Ints5, Integrator complex subunit 5, Mus musculus

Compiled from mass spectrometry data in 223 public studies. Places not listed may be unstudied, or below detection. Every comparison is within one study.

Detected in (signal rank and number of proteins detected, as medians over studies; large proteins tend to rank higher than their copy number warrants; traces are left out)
• somites: rank 1900 of 7500 (1 study)
• anterior presomitic mesoderm: rank 2000 of 7500 (1 study)
• hepatoma cells: rank 2400 of 8600 (1 study)
• fetal liver HSPCs: rank 1600 of 3800 (1 study)
• posterior presomitic mesoderm: rank 2300 of 7400 (1 study)
• activated B cells: rank 2400 of 7800 (2 studies, 2300 to 2400)
• inhibitory forebrain neurons: rank 1700 of 3800 (1 study)
• subcutaneous adipose tissue: rank 2600 of 8700 (1 study)
• Th2 cells: rank 2400 of 7200 (2 studies, 2200 to 2500)
• visceral adipose tissue: rank 2700 of 8700 (1 study)
• colon epithelium (Mus musculus with Citrobacter rodentium): rank 2400 of 6300 (1 study)
• glomerular endothelial cells: rank 1900 of 4000 (1 study)
• Hepa 1-6 cells: rank 2700 of 7800 (1 study)
• small cell lung cancer cells: rank 2400 of 5700 (1 study)
• iKras PDAC cells: rank 2300 of 5100 (1 study)
• spleen B cells: rank 2500 of 5900 (2 studies)
• mIMCD-3 cells: rank 2300 of 5100 (2 studies, 2200 to 2500)
• B16-F10 cells: rank 2800 of 7400 (1 study)
• activated CD4+ T cells: rank 2200 of 4600 (2 studies, 1700 to 2800)
• neural stem cells: rank 2700 of 6500 (2 studies, 2600 to 2700)
• Ba/F3 cells: rank 2400 of 5300 (2 studies, 2300 to 2500)
• distal colon: rank 2600 of 6000 (1 study)
• activated splenocytes: rank 2400 of 5000 (1 study)
• B cells: rank 2700 of 6000 (3 studies, 1100 to 2900)
• lymph node T cells: rank 2900 of 7000 (1 study)
• brown adipose tissue: rank 3100 of 7900 (1 study)
• retinal progenitor cells: rank 2400 of 4700 (1 study)
• Th17 cells: rank 2700 of 6000 (1 study)
• neocortex: rank 2500 of 5100 (1 study)
• ileum: rank 2800 of 6100 (1 study)
• embryonic stem cells: rank 2700 of 5700 (16 studies, middle half 2500 to 3100)
• T-cell blasts: rank 2300 of 4100 (1 study)
• pancreatic epithelial cells: rank 2700 of 5400 (1 study)
• CD4+ T cells: rank 3100 of 7100 (7 studies, 1900 to 3800)
• bone marrow pro/pre-B cells: rank 2400 of 4200 (1 study)
• round spermatids: rank 3100 of 7000 (1 study)
• MutuDC cells: rank 3000 of 6400 (1 study)
• testis: rank 3400 of 8400 (3 studies, 2900 to 6100)
• mesangial cells: rank 2200 of 3500 (1 study)
• spermatocytes: rank 3100 of 7000 (1 study)
• blood progenitor cells: rank 3400 of 8300 (1 study)
• proximal colon: rank 2900 of 5900 (1 study)
• head: rank 2900 of 5800 (1 study)
• preCFU-E bone marrow progenitors: rank 2500 of 4400 (1 study)
• cytotoxic T cells: rank 3100 of 6600 (5 studies, 2700 to 4000)
• N9 microglia: rank 3000 of 6300 (1 study)
• embryonic cerebral cortex: rank 3000 of 6200 (2 studies, 2900 to 3100)
• kidney medullary cells: rank 2500 of 4200 (1 study)
• NSC-34 cells: rank 3100 of 6300 (1 study)
• MIN6 cells: rank 3600 of 8300 (1 study)
• LLC cells: rank 3000 of 5500 (1 study)
• primary myoblasts: rank 3100 of 6000 (1 study)
• CD8+ T cells: rank 3300 of 6800 (10 studies, middle half 2900 to 3600)
• embryo: rank 3100 of 5700 (1 study)
• MEF cells: rank 2900 of 5100 (1 study)
• lung tumor: rank 2900 of 5000 (2 studies, 2400 to 3400)
• intestinal epithelial cells: rank 3500 of 7300 (1 study)
• preMegE bone marrow progenitors: rank 2700 of 4200 (1 study)
• AML cells: rank 3100 of 5600 (1 study)
• embryo head: rank 3600 of 7400 (1 study)
• kidney glomerulus: rank 3900 of 8800 (1 study)
• T cells: rank 3300 of 6100 (3 studies, 2600 to 3700)
• spermatogonia: rank 3200 of 5900 (2 studies, 3100 to 3300)
• naive CD4+ T cells: rank 2800 of 4500 (1 study)
• primary neurons: rank 4000 of 9200 (1 study)
• gastruloids: rank 3000 of 5000 (1 study)
• lung adenocarcinoma cells: rank 3200 of 5500 (1 study)
• pancreatic islets: rank 3900 of 8400 (3 studies, 3400 to 4700)
• Hoxb8 progenitor cells: rank 3000 of 4800 (1 study)
• marginal zone B cells: rank 3000 of 4900 (1 study)
• splenic marginal zone B cells: rank 3000 of 4900 (1 study)
• glomerulus: rank 3700 of 7400 (2 studies, 3100 to 4400)
• liver endothelial cells: rank 2800 of 4100 (1 study)
• hippocampal neurons: rank 3900 of 8000 (1 study)
• AML12 cells: rank 2800 of 4100 (3 studies, 2200 to 4500)
• spinal cord stem cell cultures: rank 3100 of 4900 (1 study)
• LM3 cells: rank 3400 of 5800 (1 study)
• ovary: rank 3700 of 6900 (2 studies, 3100 to 4200)
• immortalized bone marrow-derived macrophages: rank 3400 of 5700 (2 studies, 2500 to 4300)
• embryonic fibroblasts: rank 3600 of 6600 (14 studies, middle half 3100 to 4100)
• NIH-3T3 cells: rank 3700 of 6800 (2 studies)
• forebrain excitatory neurons: rank 3100 of 4700 (1 study)
• podocytes: rank 3900 of 7400 (1 study)
• small intestine: rank 3700 of 6900 (1 study)
• glomeruli: rank 4500 of 9700 (1 study)
• C2C12 cells: rank 3600 of 6100 (2 studies, 2800 to 4300)
• cardiac outflow tract: rank 3600 of 6200 (1 study)
• ML-1 cells: rank 3800 of 7000 (1 study)
• spinal cord neural stem cells: rank 3400 of 5400 (1 study)
• bone marrow: rank 4000 of 7600 (2 studies, 3600 to 4400)
• hematopoietic progenitor cells: rank 3800 of 6600 (1 study)
• fibroblasts: rank 3700 of 6400 (2 studies, 3000 to 4500)
• spinal cord macrophages: rank 4300 of 8400 (1 study)
• cortical neurons (Mus musculus with West Nile virus): rank 3300 of 4800 (1 study)
• MH22a cells: rank 3800 of 6300 (1 study)
• thymus: rank 4200 of 7900 (2 studies, 3200 to 5300)
• Neuro-2a cells: rank 4000 of 7200 (2 studies, 3900 to 4200)
• kidney: rank 3900 of 6800 (7 studies, 600 to 5500)
• intestinal organoids: rank 3500 of 5300 (2 studies, 3100 to 3800)
• microglia: rank 4100 of 7200 (4 studies, 2900 to 6400)
• colon epithelial cells: rank 4000 of 6800 (3 studies, 3000 to 5000)
• RAW264.7 cells: rank 3600 of 5700 (2 studies, 3400 to 3900)
• heart: rank 3400 of 4800 (1 study)
• colon: rank 4500 of 8800 (3 studies, 2800 to 4900)
• lung: rank 4300 of 7900 (7 studies, 2000 to 5900)
• γδT17 cells: rank 3800 of 6100 (1 study)
• muscle stem cells: rank 4100 of 6900 (1 study)
• pancreatic cancer organoids: rank 3600 of 5100 (1 study)
• J774A.1 cells: rank 3900 of 5900 (1 study)
• spleen: rank 4500 of 8200 (6 studies, 2500 to 5700)
• bone marrow-derived macrophages: rank 4400 of 7800 (3 studies, 1700 to 5300)
• bEnd.3 cells: rank 3800 of 5600 (1 study)
• liver: rank 4200 of 6900 (14 studies, middle half 3200 to 4700)
• blood myeloid cells: rank 4000 of 6000 (1 study)
• cortical astrocytes: rank 4200 of 6500 (1 study)
• hypothalamus: rank 4000 of 6000 (1 study)
• BV-2 cells: rank 4200 of 6200 (3 studies, 2000 to 4800)
• retina: rank 4200 of 6100 (3 studies, 1700 to 4600)
• IMG microglial cells: rank 4700 of 7700 (2 studies, 4600 to 4800)
• cortical neurons: rank 4500 of 6900 (3 studies, 4100 to 5100)
• hepatocytes: rank 4600 of 7100 (2 studies, 4100 to 5200)
• forearm bone: rank 4400 of 6400 (1 study)
• cortex: rank 4600 of 6700 (1 study)
• brain endothelial cells: rank 4800 of 7200 (1 study)
• pluripotent stem cells: rank 4800 of 7000 (1 study)
• lung fibroblasts: rank 4900 of 7100 (1 study)
• brain: rank 6000 of 11000 (1 study)
• striatum: rank 5400 of 8800 (1 study)
• pancreatic cancer cells: rank 4900 of 7100 (1 study)
• cerebral cortex: rank 5700 of 8600 (1 study)

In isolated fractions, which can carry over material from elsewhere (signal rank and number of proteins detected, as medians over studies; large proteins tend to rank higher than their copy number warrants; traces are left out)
• C2C12 cells, nucleus: rank 730 of 5800 (1 study)
• embryonic stem cells, nuclear extract: rank 630 of 3800 (1 study)
• liver, pericentric heterochromatin: rank 630 of 2100 (1 study)
• brain, pericentric heterochromatin: rank 820 of 2800 (1 study)
• embryonic stem cells, chromatin: rank 2300 of 7900 (1 study)

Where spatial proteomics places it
• nuclear pore complex/nuclear: primary neurons

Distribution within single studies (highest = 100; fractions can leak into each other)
• microglia 100, BV-2 cells 29, cultured microglia 16
• fractions of neural stem cells: nucleus 100, whole 35, cytosol 21

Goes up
• wild-type C. rodentium-attached cells (6 dpi) vs uninfected — EpCAM+ colonic epithelial cells sorted from distal colon of C57BL/6 mice — 1.4x (n=3)
• CRM12 C. rodentium-attached cells (6 dpi) vs uninfected — EpCAM+ colonic epithelial cells sorted from distal colon of C57BL/6 mice — 1.4x (n=3)
• CYLD-deficient vs wild-type, day 4 of reprogramming — mouse embryonic fibroblasts and early iPSC colonies during reprogramming with Yamanaka factors — 2x (n=3)
• day 3 vs day 0 of reprogramming, CYLD-deficient — mouse embryonic fibroblasts and early iPSC colonies during reprogramming with Yamanaka factors — 1.6x (n=3)

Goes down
• Compound 27 Elovl1 inhibitor (5 days) vs vehicle — cytoplasmic fraction of bone marrow cells from INR leukemic mice co-cultured with bone marrow endothelial cells — 1.7x (n=3)
• 4 weeks vs 1 week of age — brain of C57BL/6J mice — 1.5x (n=9)
• 4 weeks vs 1 week of age — kidney of C57BL/6J mice — 2.1x (n=10)
• IL-4 vs untreated — cultured primary mouse mast cells — 1.8x (n=4)
• IgE and IL-4 vs untreated — cultured primary mouse mast cells — 2.8x (n=4)
• cold (5 °C) vs thermoneutral (30 °C), 3 weeks — subcutaneous white adipose tissue of male C57BL/6J mice — 1.5x (n=5)

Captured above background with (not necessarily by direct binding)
• Flag-SUZ12-L pull-down vs untagged Suz12 knockout — anti-FLAG pull-downs from nuclear extracts of mouse embryonic stem cells — quantified only in SUZ12-L rescue (n=3)
• hydroxylamine-treated vs no-hydroxylamine control, untreated cells — acyl-biotin exchange pull-downs from immortalized mouse bone marrow-derived macrophages — 5.8x (n=3)

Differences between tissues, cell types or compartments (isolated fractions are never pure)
• kidney vs liver, ZT4 — Mus musculus nuclear extract — 2.3x lower (n=3)
• kidney vs liver, ZT7 — Mus musculus nuclear extract — 2x lower (n=3)
• liver vs brain — Mus musculus — 1.4x higher (n=2)
• lung vs liver, ZT7 — Mus musculus nuclear extract — 2.7x lower (n=3)
• nucleus vs whole cell input — mouse neural stem cells — 2.8x higher (n=4)
• nucleus vs cytosol — mouse neural stem cells — 4.4x higher (n=4)
• podocytes vs endothelial cells — Mus musculus — 2.2x lower (n=5)